## Q8SCT0 (PHIKZ232), Pseudomonas phage phiKZ

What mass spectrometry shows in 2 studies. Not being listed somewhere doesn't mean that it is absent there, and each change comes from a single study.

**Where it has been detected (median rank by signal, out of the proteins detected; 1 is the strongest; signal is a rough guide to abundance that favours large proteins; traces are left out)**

- cultured cells (Pseudomonas aeruginosa with Pseudomonas phage phiKZ); #610 of 3000 (2 studies, 510 to 720)

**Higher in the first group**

- Pseudomonas aeruginosa cells grown in culture; phiKZ infection (5 min) vs uninfected, without Juk: 13-fold (n=3)

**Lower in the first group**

- Pseudomonas aeruginosa cells grown in culture; Juk-expressing vs Juk-lacking cells, both infected with phiKZ for 5 min: 6.9-fold (n=3)